Small ribosomal subunit protein RACK1 (RACK1), Sus scrofa

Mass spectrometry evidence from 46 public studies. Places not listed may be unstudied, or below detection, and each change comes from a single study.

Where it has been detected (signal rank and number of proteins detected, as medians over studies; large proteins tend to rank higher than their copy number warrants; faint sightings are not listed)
- pancreatic ductal organoids; #100 of 8300 (1 study)
- pancreas; #95 of 6500 (2 studies, 86 to 100)
- IPEC-J2 cells (Sus scrofa with Salmonella enterica); #59 of 2100 (1 study)
- pituitary gland; #100 of 6400 (1 study)
- peripheral blood mononuclear cells; #71 of 2800 (1 study)
- IPEC-J2 cells; #80 of 2000 (1 study)
- muscle satellite cells; #100 of 2700 (1 study)
- airway leukocytes; #100 of 2400 (1 study)
- adenohypophysis; #130 of 2600 (1 study)
- monocyte-derived macrophages (Sus scrofa with Suid alphaherpesvirus 1); #40 of 200 (1 study)
- jejunum (Sus scrofa domesticus with Porcine epidemic diarrhea virus); #110 of 1300 (1 study)
- breast; #150 of 2200 (1 study)
- cecum; #200 of 3500 (1 study)
- endometrium; #260 of 5100 (1 study)
- WSL cells; #210 of 3300 (2 studies, 150 to 260)
- lung lower lobe; #220 of 3200 (1 study)
- lung upper lobe; #220 of 2900 (1 study)
- jejunum; #150 of 1300 (1 study)
- liver; #260 of 3700 (2 studies, 120 to 390)
- lung; #290 of 4600 (1 study)
- lung; #280 of 4200 (2 studies, 160 to 400)
- longissimus dorsi muscle; #320 of 5100 (1 study)
- skeletal muscle (upper arm); #180 of 1600 (1 study)
- skeletal muscle (thigh); #190 of 1700 (1 study)
- anterior pituitary cells; #430 of 6400 (1 study)
- monocyte-derived macrophages (Sus scrofa with African swine fever virus); #110 of 420 (2 studies, 52 to 180)
- proximal colon; #350 of 3500 (1 study)
- artery; #280 of 2100 (1 study)
- granulosa cells; #390 of 3700 (2 studies, 380 to 400)
- skeletal muscle; #280 of 1800 (4 studies, 200 to 320)
- jejunum; #400 of 3500 (1 study)
- vocal fold; #280 of 1600 (1 study)
- monocyte-derived macrophages; #120 of 270 (2 studies, 31 to 200)
- mandibular alveolar bone; #140 of 400 (1 study)
- left atrium; #520 of 5200 (1 study)
- articular cartilage; #170 of 520 (1 study)
- liver; #300 of 1500 (1 study)
- right atrium; #550 of 5200 (1 study)
- duodenum; #460 of 3500 (1 study)
- bladder urothelium; #190 of 490 (1 study)
- maxillary alveolar bone; #180 of 430 (1 study)
- biceps femoris muscle; #270 of 910 (1 study)
- WSL-R cells; #180 of 390 (1 study)
- small intestine submucosa; #340 of 1300 (1 study)
- left ventricle; #680 of 5000 (1 study)
- triceps brachii muscle; #300 of 950 (1 study)
- right ventricle; #720 of 5000 (1 study)
- caudate nucleus; #760 of 5100 (1 study)
- cerebral cortex; #730 of 4600 (1 study)
- distal colon; #620 of 3200 (1 study)
- heart; #420 of 1400 (1 study)
- kidney; #680 of 3300 (1 study)
- retina; #300 of 630 (2 studies, 250 to 340)
- heart; #540 of 1700 (3 studies, 290 to 570)
- heart left ventricle; #650 of 2400 (2 studies, 500 to 800)
- stomach fundus; #650 of 2400 (1 study)
- stomach pylorus; #910 of 3000 (1 study)
- ileum; #1200 of 3300 (1 study)

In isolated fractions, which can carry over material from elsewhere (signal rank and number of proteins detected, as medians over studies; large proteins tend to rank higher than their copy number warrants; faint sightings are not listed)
- liver, microsomes; #86 of 1600 (1 study)
- liver, microsomes; #100 of 1800 (1 study)
- artery, decellularized extracellular matrix; #260 of 2400 (1 study)
- breast, decellularized extracellular matrix; #220 of 1300 (1 study)
- small intestine, extracellular matrix; #180 of 700 (1 study)
- kidney, cytosol; #420 of 1600 (1 study)

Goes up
- liver microsomes of Göttingen minipigs; postnatal day 1 vs adult: 1.6x (n=4)
- skeletal muscle of domestic pigs; DMD exon 52 deletion vs wild type, older than 6 months: 2.4x (n=2)